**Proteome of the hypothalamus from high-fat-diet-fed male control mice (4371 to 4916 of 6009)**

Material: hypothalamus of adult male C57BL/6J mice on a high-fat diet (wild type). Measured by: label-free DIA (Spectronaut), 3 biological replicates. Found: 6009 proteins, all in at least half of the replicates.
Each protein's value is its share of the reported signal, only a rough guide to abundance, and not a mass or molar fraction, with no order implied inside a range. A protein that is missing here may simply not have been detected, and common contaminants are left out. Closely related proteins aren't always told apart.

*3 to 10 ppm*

  Aass
  Abca1
  Abcb4
  Abcf2
  Abhd3
  Acacb
  Acox3
  Acsl4
  Acss3
  Adam11
  Adgrb3
  Ag2
  Ago2
  Agtpbp1
  Aifm2
  Akap10
  Akap5
  Akap8
  Akap8l
  Akr1e2
  Akt1
  Amot
  Anapc5
  Ankhd1
  Ankle2
  Ankmy2
  Ankrd17
  Ankrd34b
  Anks1b
  Ano8
  Anpep
  Anxa4
  Ap5s1
  Arap1
  Arfgap2
  Arhgap12
  Arhgap25
  Arhgap33
  Arhgef10
  Arhgef10l
  Arhgef18
  Arhgef4
  Arid1a
  Armc8
  Armcx2
  Ascc1
  Asphd2
  Atg12
  Atg2a
  Atg9a
  B4galnt1
  Bag3
  Baz1b
  Bbs4
  Bccip
  Bckdhb
  Becn1
  Bnip3
  Brap
  Bud31
  Bysl
  C7
  Ca4
  Calcoco1
  Camsap1
  Casp8
  Casq2
  Cast
  Cavin3
  Cc2d1b
  Ccdc127
  Ccdc43
  Ccdc50
  Ccdc90b
  Ccm2
  Cd1d1
  Cd34
  Cdh10
  Chac2
  Chadl
  Chka
  Chn2
  Ciao3
  Clcn3
  Clcn7
  Clic1
  Cnot10
  Cnot9
  Coa7
  Cog2
  Colgalt1
  Commd8
  Cpn2
  Cpne3
  Creg1
  Csmd2
  Ctdsp1
  Ctu2
  Cutc
  Cwf19l1
  Cyfip2
  Cyp2c70
  Cyp2d26
  Cyp4f13
  Cyp4f14
  Dab2ip
  Dcaf11
  Dcaf6
  Dcun1d2
  Ddrgk1
  Ddx23
  Dennd6a
  Dhcr7
  Dhrs7
  Dhx57
  Dlg2
  Dlgap1
  Dlk1
  Dmwd
  Dnmt1
  Dock1
  Dock4
  Dpm3
  Dpp4
  Drap1
  Dtd2
  Dtnb
  Ednrb
  Eef1akmt1
  Eif2b3
  Eif2b5
  Eif4e3
  Elfn1
  Eloa
  Emc10
  Engase
  Enpp1
  Entpd5
  Eogt
  Ep400
  Epb41l4b
  Exosc5
  Exosc6
  Extl3
  Fam177a1
  Fam20b
  Fam81a
  Fbxl20
  Fbxo21
  Fbxo41
  Fbxo7
  Fdx1
  Fgf13
  Fhip2a
  Fhit
  Fibp
  Fkbp15
  Fmnl2
  Fmr1
  Fntb
  Frmd5
  Fry
  Gab2
  Gabrg1
  Galm
  Galnt17
  Gchfr
  Gck
  Gemin6
  Gigyf1
  Glyr1
  Gm45194
  Gnai1
  Gnl2
  Golga5
  Golt1b
  Gpc5
  Gpr107
  Gpr151
  Gpr50
  Gpt2
  Grcc10
  Gria4
  Grid1
  Grid2ip
  Grip2
  Gstm6
  Gtf2f1
  Gucy1a1
  H1f10
  H2-D1
  H2bc26/H2bu2
  Hace1
  Hcn3
  Heatr5a
  Hectd4
  Heph
  Herc1
  Herc4
  Hexim1
  Hk2
  Hmg20a
  Hmgcll1
  Hmgn5
  Hopx
  Hrh1
  Hspb8
  Htra1
  Ift122
  Ift140
  Ift56
  Ift74
  Igf2r
  Ighg2c
  Ighg3
  Il33
  Il6st
  Iqcb1
  Irf2bp2
  Irs2
  Irs4
  Islr2
  Itga1
  Itga5
  Itga7
  Itgb2
  Jagn1
  Jakmip3
  Jam2
  Jph3
  Kcna2
  Kcnh2
  Khdrbs3
  Kirrel3
  Klhl9/Klhl13
  Lama5
  Lamb1
  Lamtor3
  Larp4b
  Larp6
  Ldah
  Lemd2
  Lipe
  Lipt2
  Lmf2
  Lpar1
  Lpcat3
  Lpp
  Lrba
  Lrfn2
  Lrig1
  Lrrfip2
  Lsp1
  Mad1l1
  Magee1
  Man1a1
  Map3k12
  Map4k4
  Map9
  Mapk8ip2
  Maz
  Mbd3
  Mbl2
  Megf10
  Megf8
  Mertk
  Mfhas1
  Mfn1
  Mfsd6
  MGI:1916405
  MGI:1920042
  Micall1
  Mob1b
  Mocs2
  Mpc1
  Mrpl14
  Mrpl22
  Mrpl27
  Mrpl39
  Mrpl43
  Mrpl48
  Mrpl9
  Mrps24
  Mrps25
  Mrps31
  Mrps9
  Mta2
  Mtmr14
  Mtmr6
  Mtss1
  Mul1
  Mybbp1a
  Mybpc2
  Myl3
  Myorg
  Myrip
  Naa25
  Nap1l1
  Nasp
  Nav1
  Nbea
  Ncbp1
  Ncoa7
  Ndel1
  Neu1
  Nfia
  Nfib
  Ngly1
  Nhp2
  Niban2
  Nop10
  Npc1
  Nrbp1
  Nup160
  Nup210
  Nup35
  Nup43
  Nup88
  Nup98
  Nyap1
  Ogfr
  Omp
  Ophn1
  Ormdl2
  Osbpl11
  Ostf1
  Otud4
  Otud7b
  Otulin
  Oxnad1
  P2rx7
  Pag1
  Pank2
  Pbrm1
  Pcbp4
  Pcdhgc3
  Pcm1
  Pcmtd1
  Pde1c
  Pdlim1
  Pdzd8
  Pex19
  Pex2
  Pex7
  Pgm2
  Phc2
  Phf14
  Phka2
  Phospho1
  Pik3c3
  Pik3cb
  Pik3r2
  Pkp2
  Pla2g6
  Plcb1
  Plekha1
  Plin5
  Pltp
  Polr2h
  Ppat
  Ppip5k1
  Ppip5k2
  Ppm1k
  Ppp4r3a
  Ppp4r4
  Prorsd1
  Prpf3
  Psme2
  Ptcd3
  Ptdss2
  Ptgfrn
  Ptp4a2
  Ptprm
  Qpctl
  Qsox1
  Rab43
  Rad50
  Rapgef6
  Raver1
  Rbm10
  Rbm15
  Rbm26
  Rbm6
  Rbsn
  Rcor1
  Rdh11
  Reep3
  Ric8a
  Rint1
  Ripor1
  Rmc1
  Rnaset2a/Rnaset2b
  Rnf114
  Rnf123
  Rnf13
  Rnf157
  Rnf181
  Rock1
  Rpp25l
  Rps6ka3
  Rrp12
  Rsph1
  Rtkn
  Rtn4rl1
  Rufy1
  S100a16
  Saa4
  Saraf
  Sars2
  Sash1
  Scg3
  Scly
  Scrg1
  Scrib
  Sdf4
  Sds
  Sec61a2
  Senp3
  Senp8
  Serpina6
  Serpind1
  Sf3b4
  Sgpl1
  Sh3kbp1
  Shf
  Shisa6
  Shisa7
  Sin3a
  Skic2
  Skic3
  Slc12a4
  Slc15a2
  Slc24a2
  Slc25a44
  Slc27a2
  Slc33a1
  Slco3a1
  Slitrk5
  Smarcc1
  Smg9
  Smpd2
  Snrk
  Snrpf
  Sntb2
  Snupn
  Snx19
  Sowahc
  Spast
  Spin1
  Spryd3
  Sra1
  Srcin1
  Srsf10
  Stard10
  Stau1
  Stk25
  Strada
  Strbp
  Stxbp3
  Supt6h
  Syn2
  Syne2
  Syvn1
  Taf15
  Tanc2
  Taok3
  Tbc1d10b
  Tbc1d15
  Tbc1d5
  Tbc1d8b
  Tbck
  Tbk1
  Tceal1
  Tgoln1
  Tha1
  Thoc2
  Thoc3
  Timmdc1
  Tmbim6
  Tmed8
  Tmem121b
  Tmem176b
  Tmem19
  Tmem214
  Tmem263
  Tmem68
  Tmem9
  Tnc
  Tnpo1
  Tns2
  Tom1l1
  Top1
  Tor1a
  Tor1aip1
  Tox2
  Trip4
  Trmt10c
  Trmt5
  Tsc1
  Tsc22d4
  Tsg101
  Tspo
  Ttbk1
  Ttc39b
  Ttc5
  Tub
  Tyro3
  U2surp
  Uba7
  Ubp1
  Ubr3
  Ufsp1
  Ufsp2
  Ugdh
  Uhrf1bp1
  Upf3b
  Uprt
  Usp13
  Usp19
  Usp31
  Usp35
  Usp46
  Uvrag
  Vamp8
  Vav1
  Vezf1
  Vps8
  Washc1
  Wdr12
  Wdr18
  Wdr81
  Xpo4
  Xrn1
  Xrn2
  Ybx1
  Ythdc1
  Zc3h14
  Zcchc18
  Zer1
  Zfand1
  Zfand6
  Zfp92
  Zfyve27
  Zkscan16
  Zswim8
  Zyx